== TGL5 Triacylglycerol lipase 5, Saccharomyces cerevisiae ==

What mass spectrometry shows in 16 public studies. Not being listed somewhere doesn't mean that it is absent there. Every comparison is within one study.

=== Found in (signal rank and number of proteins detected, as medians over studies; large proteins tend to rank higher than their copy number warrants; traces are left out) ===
- cultured cells  no. 2800 of 4100 (3 studies, 1900 to 3100)

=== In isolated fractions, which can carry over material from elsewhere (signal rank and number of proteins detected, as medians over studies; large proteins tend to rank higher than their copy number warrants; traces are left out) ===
- cultured cells, vacuoles  no. 270 of 1200 (2 studies, 260 to 280)
- cultured cells, vacuolar membrane  no. 560 of 2600 (1 study)

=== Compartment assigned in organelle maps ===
- lipid droplet  yeast cells

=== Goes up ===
- nitrogen limitation (C/N 30) vs carbon limitation — Saccharomyces cerevisiae chemostat cultures at dilution rate 0.2 per hour — 1.5× (n=2)
- 2 h glycerol at 37°C vs glucose, wild type — Saccharomyces cerevisiae BY4741 cells — 1.5× (n=4)
- prior heat shock vs no heat shock, 1 h glucose starvation with antimycin A — haploid Saccharomyces cerevisiae cells grown in SCD medium — 1.6× (n=4)

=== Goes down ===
- desiccated and rehydrated soluble fraction vs total lysate — clarified lysate of Saccharomyces cerevisiae BY4742 cells from log-phase culture — 1.8× (n=3)

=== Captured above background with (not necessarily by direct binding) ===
- His-Hsc82 pull-down vs untagged strain pull-down — cobalt-affinity pull-downs from UV-irradiated Saccharomyces cerevisiae W303 cells — 2.8× (n=3)
- Pex3-TurboID pull-down vs control without TurboID, both with 100 µM biotin for 3 h — streptavidin pull-downs from Saccharomyces cerevisiae cells overexpressing Pex3 under the TEF1 promoter, grown in YPAD with biotin — quantified only in Pex3-TurboID (n=3)

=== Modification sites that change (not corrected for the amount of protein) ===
- S542 phosphorylation (Q12043): nitrogen starvation vs exponential growth, wild type — Saccharomyces cerevisiae wild-type cells grown in synthetic dextrose complete medium — 2.2× lower (n=6)
- S620 phosphorylation (Q12043): rapamycin for 1 h vs untreated, in npr1 deletion cells — Saccharomyces cerevisiae cells grown in synthetic dextrose complete medium — 2.5× higher (n=3)
- S620 phosphorylation (Q12043): nitrogen starvation vs exponential growth, wild type — Saccharomyces cerevisiae wild-type cells grown in synthetic dextrose complete medium — 1.5× lower (n=6)
- S624 phosphorylation (Q12043): nitrogen starvation vs exponential growth, wild type — Saccharomyces cerevisiae wild-type cells grown in synthetic dextrose complete medium — 1.5× lower (n=6)
- S645 phosphorylation (Q12043): nitrogen starvation vs exponential growth, wild type — Saccharomyces cerevisiae wild-type cells grown in synthetic dextrose complete medium — 2.6× lower (n=6)
- S645 phosphorylation (Q12043): starvation vs exponential growth — Saccharomyces cerevisiae BY4741 cells — 5.2× lower (n=2)
- S660 phosphorylation (Q12043): nitrogen starvation vs exponential growth, wild type — Saccharomyces cerevisiae wild-type cells grown in synthetic dextrose complete medium — 1.6× lower (n=6)
- Y676 phosphorylation (Q12043): rapamycin for 1 h vs untreated, in npr1 deletion cells — Saccharomyces cerevisiae cells grown in synthetic dextrose complete medium — 1.5× lower (n=3)
- Y676 phosphorylation (Q12043): 8 days of starvation vs exponential growth, both untreated — Saccharomyces cerevisiae cells grown in SD medium — quantified only in exponential untreated (n=3)
- Y676 phosphorylation (Q12043): heat shock vs exponential growth, both untreated — Saccharomyces cerevisiae cells grown in SD medium — 2.7× lower (n=3)
- Y676 phosphorylation (Q12043): nitrogen starvation vs exponential growth, wild type — Saccharomyces cerevisiae wild-type cells grown in synthetic dextrose complete medium — 1.6× lower (n=6)